Saccharomyces cerevisiae Sorting assembly machinery 37 kDa subunit (SAM37)

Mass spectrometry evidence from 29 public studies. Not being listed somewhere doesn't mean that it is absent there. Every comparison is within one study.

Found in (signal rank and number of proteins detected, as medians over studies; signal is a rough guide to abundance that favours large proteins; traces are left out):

cultured cells [#2400 of 3900 (20 studies, middle half 2000 to 2700)]

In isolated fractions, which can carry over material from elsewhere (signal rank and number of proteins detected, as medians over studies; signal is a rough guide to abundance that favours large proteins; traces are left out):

cultured cells, mitochondria [#580 of 2800 (2 studies, 530 to 640)]
cultured cells, nucleus [#860 of 3300 (1 study)]

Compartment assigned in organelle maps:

mitochondrion [yeast cells]

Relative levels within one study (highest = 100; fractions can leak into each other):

fractions of cultured cells: ER membranes, Rtn1 immunoisolation 100, crude membranes 50, carbonate-washed membranes 42, whole 34
fractions of cultured cells: 3,000 g pellet 100, 1,000 g pellet 89, 6,000 g pellet 29, 12,000 g pellet 1

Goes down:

chromatin fraction of alpha-factor G1-arrested Saccharomyces cerevisiae cells | Zeocin vs untreated, in wild-type cells | 1.3× (n=3)
clarified lysate of Saccharomyces cerevisiae BY4742 cells from log-phase culture | desiccated and rehydrated soluble fraction vs total lysate | 3.5× (n=3)

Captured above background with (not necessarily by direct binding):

anti-GFP pull-downs from Saccharomyces cerevisiae rho0 cells lacking mitochondrial DNA grown in galactose medium | Hsp78-GFP pull-down vs control pull-down, both in rho0 cells | quantified only in rho0 Hsp78-GFP (n=4)
anti-FLAG pull-downs from Saccharomyces cerevisiae YPH499 cells | FLAG-Tom40(beta2-19) pull-down vs wild type with no FLAG-tagged bait | 15× (n=3)
streptavidin pull-downs of biotinylated proteins from isolated mitochondria of Saccharomyces cerevisiae | intermembrane space APEX vs no APEX, wild type | quantified only in WT IMS-APEX (n=4)

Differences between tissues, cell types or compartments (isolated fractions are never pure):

Saccharomyces cerevisiae cells expressing Elo3 bait grown in SCD complete medium | Elo3-isolated ER membranes vs whole cell lysate | 2.5× higher (n=3)
Saccharomyces cerevisiae cells expressing Rtn1 bait grown in SCD complete medium | Rtn1-isolated ER membranes vs whole cell lysate | 2.4× higher (n=3)